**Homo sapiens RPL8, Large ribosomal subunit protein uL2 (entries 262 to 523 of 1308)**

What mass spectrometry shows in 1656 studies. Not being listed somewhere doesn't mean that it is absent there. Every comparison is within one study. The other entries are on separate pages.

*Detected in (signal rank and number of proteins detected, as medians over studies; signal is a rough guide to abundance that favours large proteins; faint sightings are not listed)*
MOLT-16 cells | rank 180 of 3400 (1 study)
mesenchymal stem cells | rank 210 of 4800 (4 studies, 130 to 670)
SK-HEP-1 cells | rank 190 of 3600 (1 study)
MCF7-TR cells | rank 110 of 1300 (1 study)
epidermal keratinocytes | rank 170 of 2900 (3 studies, 83 to 370)
RMG-1 cells | rank 160 of 2500 (1 study)
bone marrow stromal cells | rank 170 of 2800 (2 studies, 120 to 220)
Huh7 cells | rank 250 of 6500 (14 studies, middle half 120 to 370)
HFF-1 cells | rank 220 of 4700 (4 studies, 96 to 240)
OVCAR-8 cells | rank 240 of 6000 (3 studies, 200 to 320)
A375R cells | rank 240 of 5600 (1 study)
fibroblasts (Homo sapiens with human cytomegalovirus) | rank 260 of 6600 (1 study)
NCI-H838 cells | rank 180 of 3100 (1 study)
dermal fibroblasts | rank 230 of 5300 (10 studies, middle half 190 to 370)
renal proximal tubular epithelial cells (Homo sapiens with BK polyomavirus) | rank 280 of 7500 (1 study)
HEK293 Flp-In cells | rank 290 of 8400 (1 study)
OE19 cells | rank 180 of 3200 (1 study)
SW620 cells | rank 230 of 5000 (6 studies, 95 to 320)
PC-3 cells | rank 240 of 5800 (10 studies, middle half 180 to 520)
C1R cells | rank 150 of 2200 (1 study)
HPNE cells | rank 160 of 2600 (2 studies, 160 to 170)
bronchial epithelial cells (Homo sapiens with Severe acute respiratory syndrome-related coronavirus) | rank 240 of 5400 (1 study)
KYSE-270 cells | rank 300 of 8300 (1 study)
OMM2.3 cells | rank 190 of 3300 (1 study)
Caco-2 cells | rank 220 of 4500 (7 studies, 91 to 500)
renal proximal tubular epithelial cells | rank 280 of 7500 (1 study)
2102Ep cells | rank 180 of 3200 (1 study)
testicular peritubular cells | rank 170 of 2600 (2 studies, 91 to 240)
A1847 cells | rank 220 of 4400 (1 study)
brain organoids (Homo sapiens with Oropouche virus) | rank 240 of 5200 (1 study)
LS1034 cells | rank 300 of 7900 (1 study)
SU.86.86 cells | rank 300 of 7900 (1 study)
blastocyst | rank 250 of 5800 (1 study)
BT40 cells | rank 230 of 4600 (1 study)
RCC4 cells | rank 270 of 6300 (1 study)
H441 cells | rank 290 of 7600 (3 studies, 110 to 360)
nasal epithelium ALI culture (Homo sapiens with Severe acute respiratory syndrome coronavirus 2) | rank 220 of 4300 (1 study)
EA.hy926 cells | rank 300 of 7900 (2 studies, 280 to 320)
Calu-3 cells (Homo sapiens with Severe acute respiratory syndrome coronavirus 2) | rank 290 of 7400 (4 studies, 120 to 2000)
HD-MB03 cells | rank 220 of 4300 (2 studies, 210 to 240)
AGS cells | rank 250 of 5300 (3 studies, 84 to 310)
OKF6/TERT1 cells | rank 220 of 4100 (1 study)
KGN cells | rank 220 of 4100 (3 studies, 220 to 360)
HFF-1 cells (Homo sapiens with Human betaherpesvirus 5) | rank 240 of 5100 (1 study)
HT-29 cells | rank 290 of 7100 (6 studies, 46 to 800)
C3A cells | rank 200 of 3400 (1 study)
HK-2 cells | rank 240 of 4600 (2 studies, 190 to 280)
pericytes (Homo sapiens with Human immunodeficiency virus 1 with Severe acute respiratory syndrome coronavirus 2) | rank 280 of 6500 (1 study)
LX-2 cells | rank 300 of 7300 (2 studies, 76 to 520)
A549 cells | rank 270 of 6200 (32 studies, middle half 160 to 500)
cancer-associated fibroblasts | rank 290 of 6700 (2 studies, 220 to 360)
A549 cells (Homo sapiens with Human adenovirus C serotype 5) | rank 260 of 5600 (1 study)
LP-1 cells | rank 320 of 8100 (1 study)
kidney tubules | rank 250 of 5000 (1 study)
adipose-derived stem cells | rank 200 of 3100 (1 study)
HEK293T cells | rank 250 of 4900 (49 studies, middle half 140 to 340)
ECRF24 cells | rank 200 of 3300 (1 study)
HSMM-C3 cells | rank 230 of 4100 (1 study)
ventricular zone | rank 180 of 2600 (1 study)
RD cells (Homo sapiens with Enterovirus A71) | rank 180 of 2600 (1 study)
LNCaP cells | rank 250 of 5000 (8 studies, middle half 220 to 500)
activated CD4+ T cells | rank 210 of 3400 (1 study)
differentiated neurons | rank 200 of 3200 (1 study)
KURAMOCHI cells | rank 250 of 5100 (1 study)
AML cells | rank 270 of 5800 (4 studies, 69 to 2900)
intrahepatic cholangiocarcinoma cell lines | rank 180 of 2700 (1 study)
NUGC-4 cells | rank 170 of 2300 (1 study)
Panc-1 cells | rank 260 of 5300 (9 studies, middle half 250 to 470)
pluripotent stem cell-derived neurons | rank 230 of 4100 (1 study)
CHME3 cells | rank 220 of 3800 (1 study)
THP-1 cells (Homo sapiens with Mycobacterium marinum) | rank 200 of 3100 (1 study)
AMO-1 cells | rank 230 of 3900 (2 studies, 100 to 360)
Huh7 cells (Homo sapiens with SARS coronavirus) | rank 290 of 6500 (1 study)
fibroblasts | rank 280 of 5700 (6 studies, 130 to 890)
keratinocytes | rank 230 of 4100 (6 studies, 95 to 900)
THP-1 cells | rank 240 of 4400 (20 studies, middle half 160 to 420)
brain microvascular endothelial cells | rank 260 of 4900 (5 studies, 200 to 380)
nasal epithelium ALI culture | rank 240 of 4300 (1 study)
T24 cells | rank 240 of 4400 (4 studies, 160 to 620)
HPDE cells | rank 190 of 2500 (1 study)
astrocytes (Homo sapiens with Severe acute respiratory syndrome coronavirus 2) | rank 280 of 5600 (1 study)
AC16 cells (Homo sapiens with Severe acute respiratory syndrome coronavirus 2) | rank 250 of 4400 (1 study)
Caco-2 cells (Homo sapiens with Severe acute respiratory syndrome coronavirus 2) | rank 270 of 5100 (4 studies, 170 to 540)
CD4+CCR6+ T cells | rank 260 of 5000 (1 study)
diffuse intrinsic pontine glioma cells | rank 190 of 2600 (1 study)
KCNR cells | rank 350 of 8700 (1 study)
SK-N-SH cells (Homo sapiens with Severe acute respiratory syndrome coronavirus 2) | rank 260 of 4600 (1 study)
thymus | rank 210 of 3100 (1 study)
gastric tumor tissue | rank 150 of 1500 (1 study)
colon cancer cells | rank 300 of 6100 (1 study)
SCC13 cells | rank 250 of 4400 (1 study)
HFE145 cells | rank 190 of 2400 (1 study)
liver metastasis | rank 320 of 7000 (1 study)
MelJuSo cells | rank 270 of 5000 (2 studies, 260 to 280)
HFFF2 cells (Homo sapiens with Human betaherpesvirus 5) | rank 320 of 6800 (1 study)
PC-3 and PC-3M cells | rank 200 of 2600 (1 study)
MM.1S cells | rank 290 of 5600 (8 studies, middle half 240 to 360)
ACH-3P cells | rank 200 of 2600 (1 study)
OPM-2 cells | rank 350 of 8100 (1 study)
Huh7 cells (Homo sapiens with Severe acute respiratory syndrome coronavirus 2) | rank 300 of 5900 (2 studies)
HUVEC-CS cells | rank 300 of 5900 (1 study)
intestinal organoid monolayers (Homo sapiens with microbial community) | rank 310 of 6300 (1 study)
Purkinje cells | rank 230 of 3400 (1 study)
MDA-MB-231 cells | rank 250 of 4100 (40 studies, middle half 150 to 390)
RH36 cells | rank 260 of 4300 (1 study)
intestinal epithelial cell monolayers | rank 290 of 5500 (1 study)
SK-OV-3 cells | rank 230 of 3400 (6 studies, 110 to 540)
iPSC-derived midbrain progenitor cells | rank 320 of 6700 (1 study)
U2OS cells | rank 280 of 4800 (20 studies, middle half 180 to 540)
HK-2 cells (Homo sapiens with Severe acute respiratory syndrome coronavirus 2) | rank 260 of 4300 (1 study)
H226 cells | rank 220 of 3100 (1 study)
LS174T cells | rank 280 of 4700 (2 studies, 250 to 300)
MRC-5 cells | rank 240 of 3500 (3 studies, 210 to 600)
786-O cells | rank 150 of 1400 (2 studies, 120 to 180)
CaOV3 cells | rank 290 of 5000 (1 study)
pericytes (Homo sapiens with Severe acute respiratory syndrome coronavirus 2) | rank 330 of 6500 (1 study)
SaOS-2 cells | rank 340 of 7000 (1 study)
vertebra | rank 310 of 5700 (1 study)
PNT1A cells | rank 300 of 5300 (1 study)
stratum corneum | rank 240 of 3500 (1 study)
myoblasts (Homo sapiens with Zika virus) | rank 230 of 3300 (1 study)
induced regulatory T cells | rank 240 of 3500 (1 study)
HLE-B3 cells | rank 280 of 4600 (1 study)
SW48 cells | rank 240 of 3400 (1 study)
oral squamous cell carcinoma | rank 280 of 4600 (1 study)
P12-ICHIKAWA cells | rank 240 of 3300 (1 study)
lung airway cells | rank 160 of 1500 (1 study)
cholangiocytes | rank 360 of 7500 (1 study)
peripheral blood leukemia cells | rank 310 of 5600 (3 studies, 310 to 320)
Caki-2 cells | rank 190 of 2100 (2 studies, 150 to 220)
HSB-2 cells | rank 240 of 3300 (1 study)
MKN45 cells | rank 200 of 2400 (1 study)
colon organoids | rank 240 of 3300 (3 studies, 62 to 1100)
intracellular in epithelial cells (Pseudomonas aeruginosa with Homo sapiens) | rank 270 of 4200 (1 study)
differentiated SH-SY5Y cells | rank 150 of 1300 (1 study)
colon | rank 250 of 3500 (10 studies, middle half 110 to 320)
LM3 cells | rank 310 of 5300 (1 study)
tumor | rank 340 of 6200 (1 study)
NCI-H660 cells | rank 420 of 9500 (1 study)
olfactory mucosa | rank 250 of 3300 (1 study)
valve interstitial cells | rank 380 of 7600 (1 study)
germinal vesicle oocytes | rank 340 of 6000 (1 study)
HepG2 cells | rank 330 of 5700 (22 studies, middle half 150 to 650)
SUIT-2 cells | rank 210 of 2300 (2 studies, 190 to 220)
dermal lymphatic endothelial cells | rank 300 of 4600 (1 study)
conventional CD4+ T cells | rank 240 of 3000 (1 study)
LGG275 astrocytoma cells | rank 320 of 5300 (1 study)
MNT-1 cells | rank 330 of 5800 (2 studies, 320 to 350)
LN-18 cells | rank 210 of 2300 (1 study)
iPSC-derived dopaminergic neurons | rank 410 of 8800 (1 study)
RPE1 cells | rank 240 of 3000 (5 studies, 92 to 290)
HL-60 cells | rank 300 of 4600 (6 studies, 130 to 530)
HaCaT cells | rank 210 of 2300 (10 studies, middle half 160 to 250)
HUVEC | rank 350 of 6000 (7 studies, 110 to 980)
astrocytes (Homo sapiens with Human immunodeficiency virus 1 with Severe acute respiratory syndrome coronavirus 2) | rank 340 of 5600 (1 study)
colorectal cancer organoids | rank 360 of 6200 (3 studies, 160 to 910)
cortical plate | rank 230 of 2600 (1 study)
Ewing sarcoma cells | rank 390 of 7300 (1 study)
amniotic fluid cells | rank 240 of 2700 (1 study)
memory T cells | rank 340 of 5500 (1 study)
CCRF-CEM cells | rank 280 of 3600 (1 study)
cardiac organoids | rank 330 of 5200 (2 studies, 330 to 340)
IMR-32 cells | rank 260 of 3200 (1 study)
A-498 cells | rank 340 of 5300 (2 studies, 180 to 500)
ascending colon | rank 220 of 2300 (1 study)
THP-1 macrophages | rank 290 of 4000 (10 studies, middle half 190 to 360)
MFM223 and MDA-MB-231 cells | rank 390 of 6900 (1 study)
gingival epithelial cells | rank 160 of 1100 (1 study)
pancreatic ductal adenocarcinoma cells | rank 180 of 1400 (1 study)
Huh7 cells (Homo sapiens with Dengue virus) | rank 200 of 1800 (1 study)
cancer cell lines | rank 400 of 6900 (2 studies, 200 to 590)
esophageal epithelium | rank 240 of 2500 (1 study)
RPMI-8226 cells | rank 370 of 6200 (2 studies, 330 to 420)
olfactory bulb | rank 280 of 3300 (1 study)
CD3+ T cells | rank 270 of 3100 (1 study)
MDA-MB-435 cells | rank 220 of 2000 (1 study)
HFFF2 cells | rank 390 of 6700 (1 study)
regulatory T cells | rank 270 of 3100 (1 study)
foreskin fibroblasts | rank 260 of 3000 (3 studies, 130 to 2300)
myotubes | rank 240 of 2500 (3 studies, 130 to 380)
OMM2.5 cells | rank 280 of 3400 (1 study)
MCF7 cells | rank 310 of 4100 (38 studies, middle half 230 to 580)
EBC-1 cells | rank 410 of 7100 (1 study)
H1688 cells | rank 230 of 2200 (1 study)
HMC3 cells | rank 440 of 8100 (2 studies, 330 to 550)
HFFF-TERT fibroblasts (Homo sapiens with Vaccinia virus) | rank 410 of 6900 (2 studies, 340 to 470)
air-liquid interface bronchial epithelial cultures (Homo sapiens with Rhinovirus C) | rank 210 of 1900 (1 study)
SW480 and SW620 cells | rank 300 of 3700 (1 study)
HFFF-TERT fibroblasts | rank 410 of 6900 (2 studies, 340 to 480)
alveolar type 2 epithelial cells | rank 250 of 2600 (1 study)
THP-1 macrophages (Homo sapiens with Vaccinia virus) | rank 420 of 7200 (1 study)
honeycomb cyst airway | rank 290 of 3500 (1 study)
patient-derived tumoroids | rank 400 of 6600 (1 study)
BxPC-3 cells | rank 290 of 3300 (3 studies, 270 to 560)
thyroid gland | rank 310 of 4000 (3 studies, 130 to 450)
BEAS-2B cells | rank 250 of 2500 (3 studies, 170 to 820)
myoblasts | rank 260 of 2700 (2 studies, 220 to 300)
PEER cells | rank 290 of 3400 (1 study)
articular chondrocytes | rank 320 of 4000 (2 studies, 130 to 500)
NB4 cells | rank 350 of 4900 (2 studies, 190 to 510)
KMS-34 cells | rank 340 of 4700 (1 study)
UPMD2 cells | rank 280 of 3200 (1 study)
Caki-1 cells | rank 240 of 2200 (3 studies, 180 to 820)
esophagus | rank 300 of 3400 (5 studies, 82 to 540)
fibroblastic foci | rank 230 of 2000 (2 studies, 49 to 410)
HCC38 cells | rank 160 of 960 (1 study)
coronary artery endothelial cells | rank 320 of 3900 (4 studies, 130 to 1500)
MAST109 cells | rank 480 of 8700 (1 study)
placental villi | rank 290 of 3200 (1 study)
perirhinal cortex | rank 360 of 4900 (1 study)
cytotrophoblast progenitor cells | rank 280 of 2900 (1 study)
brain | rank 370 of 5100 (3 studies, 280 to 530)
TIG-3 cells | rank 420 of 6700 (1 study)
frontal lobe | rank 280 of 3000 (1 study)
Panc 10.05 cells | rank 380 of 5500 (1 study)
patient-derived glioblastoma cells | rank 330 of 4100 (1 study)
placenta barrier model | rank 430 of 7000 (1 study)
neuroblastoma cells | rank 200 of 1600 (3 studies, 160 to 440)
SCC-25 cells | rank 300 of 3300 (1 study)
A673 cells | rank 400 of 5900 (2 studies, 240 to 560)
Huh7 cells (Homo sapiens with Poliovirus) | rank 220 of 1800 (1 study)
peripheral blood AML blasts | rank 390 of 5500 (1 study)
BT-549 cells | rank 400 of 5900 (4 studies, 120 to 1200)
epidermis | rank 200 of 1400 (4 studies, 120 to 340)
CD8+ T cells | rank 260 of 2400 (4 studies, 65 to 730)
CD4+ T cells | rank 380 of 5200 (4 studies, 220 to 540)
bone marrow mesenchymal progenitor cells | rank 310 of 3500 (1 study)
SNU-423 cells | rank 430 of 6600 (1 study)
breast tumor | rank 300 of 3200 (9 studies, middle half 160 to 320)
1BR3-hTERT cells | rank 460 of 7400 (1 study)
skull | rank 350 of 4200 (2 studies, 220 to 480)
NCI-H292 cells | rank 240 of 2000 (1 study)
Capan-2 cells | rank 260 of 2400 (3 studies, 260 to 340)
breast cell lines | rank 260 of 2300 (1 study)
WI-38 cells | rank 270 of 2500 (1 study)
skin mast cells | rank 290 of 2900 (1 study)
cardiac fibroblasts | rank 310 of 3200 (2 studies, 300 to 320)
podocytes | rank 280 of 2700 (2 studies, 270 to 290)
iPSC-derived skeletal muscle cells | rank 190 of 1200 (1 study)
gastric tumor stroma | rank 220 of 1500 (1 study)
DKFZ-BT40 cells | rank 420 of 5600 (1 study)
SW1463 cells | rank 520 of 8600 (1 study)
NUGC cells | rank 270 of 2200 (1 study)
skin | rank 310 of 2900 (14 studies, middle half 250 to 730)
CA1 region of hippocampus | rank 420 of 5300 (1 study)
CD8+ T cell clones | rank 310 of 2800 (1 study)
HaCaT cells (Homo sapiens with Human alphaherpesvirus 1) | rank 440 of 5800 (1 study)
granulosa cells | rank 370 of 4000 (4 studies, 340 to 1200)
MKN cells | rank 270 of 2200 (1 study)
iPSC-derived cardiomyocytes | rank 450 of 6000 (7 studies, 110 to 830)
meibomian gland carcinoma cells | rank 360 of 3800 (1 study)
distal colon | rank 230 of 1600 (1 study)
RPTEC/TERT1 cells | rank 340 of 3300 (2 studies, 310 to 360)
hepatocyte spheroids | rank 330 of 3200 (3 studies, 320 to 520)
giant cell tumor of bone cells | rank 490 of 7000 (1 study)
HPB-ALL cells | rank 340 of 3200 (1 study)
NCI-H929 cells | rank 540 of 8500 (1 study)
451Lu cells | rank 380 of 4000 (1 study)
myocardium | rank 320 of 2800 (1 study)
PL45 cells | rank 300 of 2500 (1 study)
iPSC-derived macrophages | rank 400 of 4500 (4 studies, 290 to 870)
SUM159PT cells | rank 450 of 5600 (6 studies, 130 to 1200)